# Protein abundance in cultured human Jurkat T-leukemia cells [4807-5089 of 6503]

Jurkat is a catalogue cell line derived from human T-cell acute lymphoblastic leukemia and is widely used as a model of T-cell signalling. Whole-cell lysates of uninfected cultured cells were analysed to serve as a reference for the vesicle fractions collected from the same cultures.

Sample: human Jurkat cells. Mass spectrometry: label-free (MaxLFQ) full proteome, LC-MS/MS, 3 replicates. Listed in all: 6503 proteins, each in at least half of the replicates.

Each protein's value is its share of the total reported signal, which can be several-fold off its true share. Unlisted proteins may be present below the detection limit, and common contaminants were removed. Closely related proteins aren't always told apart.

HLA-B: 6.1 ppm; TRIM26: 6.1 ppm; TRIM56: 6.1 ppm; STX10: 6.1 ppm; TMX4: 6.1 ppm; MED10: 6.1 ppm; MRPL40: 6.1 ppm; CMPK2: 6.1 ppm; TERF1: 6 ppm; TRAT1: 6 ppm; RYBP: 6 ppm; ZFYVE1: 6 ppm; NF2: 6 ppm; BCL10: 6 ppm; MAN1A2: 6 ppm; CDKN2D: 6 ppm; SMG8: 6 ppm; MSL2: 6 ppm; ELL: 6 ppm; MRPL33: 6 ppm; NEK1: 6 ppm; FAM117B: 6 ppm.
RBFOX2/RBFOX1: 6 ppm; ARB2A: 6 ppm; ZFP1: 5.9 ppm; MAZ: 5.9 ppm; EHBP1: 5.9 ppm; CD48: 5.9 ppm; MRM1: 5.9 ppm; SEPHS2: 5.9 ppm; SINHCAF: 5.9 ppm; TIMM21: 5.9 ppm; CIAO2A: 5.9 ppm; ICAM3: 5.9 ppm; STX16: 5.9 ppm; MOB1B: 5.8 ppm; CRADD: 5.8 ppm; SPATS2: 5.8 ppm; TUBB3: 5.8 ppm; ANKRD54: 5.8 ppm; KDM5B: 5.8 ppm; RBM23: 5.8 ppm; ISG20L2: 5.8 ppm; TADA1: 5.8 ppm.
ARL6: 5.8 ppm; CLCC1: 5.8 ppm; Mgu: 5.8 ppm; EEF1AKMT2: 5.8 ppm; MLF2: 5.8 ppm; NRAS: 5.8 ppm; TSEN34: 5.8 ppm; NT5C3B: 5.8 ppm; CNTRL: 5.8 ppm; PEX1: 5.8 ppm; MSL1: 5.8 ppm; AGTPBP1: 5.7 ppm; GTPBP3: 5.7 ppm; ZNF711: 5.7 ppm; TMEM161A: 5.7 ppm; BCAS3: 5.7 ppm; MAP3K2: 5.7 ppm; ZNF316: 5.7 ppm; EIF4ENIF1: 5.7 ppm; FAM20B: 5.7 ppm; GOLT1B: 5.7 ppm, seen in 2 of 3; ARHGAP27: 5.7 ppm.
SLC39A8: 5.7 ppm; ARID5B: 5.7 ppm; SIL1: 5.7 ppm; CNOT8: 5.7 ppm; ATF1: 5.7 ppm; ECE1: 5.7 ppm; TSR2: 5.7 ppm, seen in 2 of 3; DMAC2L: 5.7 ppm; CEBPE: 5.6 ppm; WDR45B: 5.6 ppm; RREB1: 5.6 ppm; CEP152: 5.6 ppm; ZNF428: 5.6 ppm; AP1G2: 5.6 ppm; RNF31: 5.6 ppm; CAMSAP1: 5.6 ppm; CPAP: 5.6 ppm; DDX28: 5.6 ppm; MELK: 5.6 ppm; NOA1: 5.6 ppm; ASPSCR1: 5.6 ppm; KIAA1549: 5.6 ppm.
RANBP10: 5.6 ppm; PDLIM2: 5.6 ppm; MAU2: 5.6 ppm; ATG7: 5.6 ppm; TGOLN2: 5.6 ppm; CDT1: 5.6 ppm; CMC1: 5.6 ppm; SHKBP1: 5.6 ppm; PARS2: 5.5 ppm; FBXO3: 5.5 ppm; MTRES1: 5.5 ppm; DERL1: 5.5 ppm; GABPB2: 5.5 ppm; NUDT8: 5.5 ppm; HTRA2: 5.5 ppm; ITM2A: 5.5 ppm; DLGAP4: 5.5 ppm; PRKCD: 5.5 ppm; GOLGA7: 5.5 ppm; MEF2D: 5.5 ppm; TSC22D4: 5.5 ppm; FRYL: 5.5 ppm.
UBE2G2: 5.5 ppm; CRCP: 5.5 ppm; IKBIP: 5.5 ppm; PCBD2: 5.5 ppm; MAN1B1: 5.5 ppm; PPFIA3: 5.4 ppm; PTCD2: 5.4 ppm; TMEM201: 5.4 ppm; DPH6: 5.4 ppm; DAGLB: 5.4 ppm; ZNF217: 5.4 ppm; DAAM1: 5.4 ppm; MTFR1L: 5.4 ppm; COG8: 5.4 ppm; OVCA2: 5.4 ppm; CMTM6: 5.4 ppm; UBE2H: 5.4 ppm; GPR180: 5.4 ppm; LRRC42: 5.4 ppm; PTGR3: 5.4 ppm; CHCHD7: 5.3 ppm; RAB3A: 5.3 ppm.
GXYLT1: 5.3 ppm; CCDC82: 5.3 ppm; CEP250: 5.3 ppm; BCKDK: 5.3 ppm; TAF5L: 5.3 ppm; DHRS1: 5.3 ppm; COA1: 5.3 ppm; CEP44: 5.3 ppm; MINPP1: 5.3 ppm; DPCD: 5.3 ppm; UPRT: 5.3 ppm; RFWD3: 5.3 ppm; PAN3: 5.3 ppm; SPATS2L: 5.3 ppm; TARS3: 5.3 ppm; ZNF691: 5.3 ppm; OGFR: 5.3 ppm; MACO1: 5.3 ppm; EAF1: 5.3 ppm; PTK2: 5.2 ppm; PPM1E: 5.2 ppm; RNF10: 5.2 ppm.
TNFRSF8: 5.2 ppm; SIRT5: 5.2 ppm; MORC2: 5.2 ppm; CD46: 5.2 ppm; FIGNL1: 5.2 ppm; ESCO2: 5.2 ppm; ECSIT: 5.2 ppm; GORAB: 5.2 ppm; PPFIBP1: 5.2 ppm; UBASH3B: 5.2 ppm; OXR1: 5.2 ppm; SPICE1: 5.2 ppm; PARP12: 5.2 ppm; HS1BP3: 5.2 ppm; PLD3: 5.2 ppm; TRAFD1: 5.2 ppm; ING4: 5.2 ppm; GUF1: 5.2 ppm; ZHX2: 5.1 ppm; TM6SF1: 5.1 ppm; XXYLT1: 5.1 ppm; RGS19: 5.1 ppm.
TEX30: 5.1 ppm; C15orf40: 5.1 ppm; MYO7B: 5.1 ppm; PDCD2: 5.1 ppm; APAF1: 5.1 ppm; UXT: 5.1 ppm; ALMS1: 5.1 ppm; DNAH6: 5.1 ppm; ZNF28/ZNF888/ZNF468/…: 5.1 ppm; AHCYL2: 5.1 ppm; CENPQ: 5.1 ppm; SPRYD4: 5.1 ppm; FKBPL: 5.1 ppm; BORCS5: 5.1 ppm; MAP2K3: 5 ppm; UBE2Q1: 5 ppm; JAK3: 5 ppm; LMBRD1: 5 ppm; GRPEL2: 5 ppm; TBC1D23: 5 ppm; C7orf25: 5 ppm; LRRC57: 5 ppm.
PIP4P1: 5 ppm; MUTYH: 5 ppm; DNAJC16: 5 ppm; SACS: 5 ppm; SMCR8: 5 ppm; SASS6: 5 ppm; RNF138: 5 ppm; USP1: 5 ppm; TFAP4: 5 ppm; MED6: 5 ppm; TMEM256: 5 ppm; ANKRD39: 5 ppm; SPINDOC: 5 ppm; NLRX1: 5 ppm; WDR59: 5 ppm; PDXK: 5 ppm; LMF2: 5 ppm; UBL7: 5 ppm; BAZ2A: 4.9 ppm; BBX: 4.9 ppm; CCNL2: 4.9 ppm; NUP42: 4.9 ppm.
GOLPH3L: 4.9 ppm; HPGD: 4.9 ppm; PHC2: 4.9 ppm; SIRPG: 4.9 ppm; ZNHIT3: 4.9 ppm; SGO1: 4.9 ppm; FYCO1: 4.9 ppm; TJAP1: 4.9 ppm; STARD4: 4.9 ppm; CMIP: 4.9 ppm; FOXP1: 4.9 ppm; NAAA: 4.9 ppm; MICAL3: 4.9 ppm; SURF2: 4.8 ppm; PPCDC: 4.8 ppm; ABT1: 4.8 ppm; C18orf21: 4.8 ppm; SLC19A1: 4.8 ppm; NFKBIE: 4.8 ppm; ASL: 4.8 ppm; F8A1: 4.8 ppm; MAPKAPK5: 4.8 ppm, seen in 2 of 3.
NPAT: 4.8 ppm; TIMM29: 4.8 ppm; SYNJ1: 4.8 ppm; POGK: 4.8 ppm; SMARCA2: 4.8 ppm; ARL6IP6: 4.8 ppm; MCEE: 4.8 ppm; GPAA1: 4.8 ppm; CAMKK2: 4.8 ppm; NXN: 4.8 ppm; ADGRE5: 4.8 ppm; CYTH1: 4.7 ppm; KLHDC4: 4.7 ppm; PDF: 4.7 ppm; MBP: 4.7 ppm; PHACTR4: 4.7 ppm, seen in 2 of 3; TUT4: 4.7 ppm; CCDC85C: 4.7 ppm; PTPMT1: 4.7 ppm; LENG8: 4.7 ppm; SRGN: 4.7 ppm; MTMR3: 4.7 ppm.
ANAPC16: 4.7 ppm; Q6ZSR9 (Uncharacterized protein FLJ45252): 4.7 ppm; VPS41: 4.7 ppm; KHNYN: 4.7 ppm; KCTD5: 4.7 ppm; NDUFAF6: 4.7 ppm; MID1IP1: 4.7 ppm; NAA16: 4.7 ppm; DMXL1: 4.7 ppm; ATG101: 4.7 ppm; SSH2: 4.6 ppm; GEMIN8: 4.6 ppm; AMFR: 4.6 ppm; CDYL: 4.6 ppm; SORBS3: 4.6 ppm; TCEANC2: 4.6 ppm; ASB1: 4.6 ppm; NCOA7: 4.6 ppm; RABAC1: 4.6 ppm.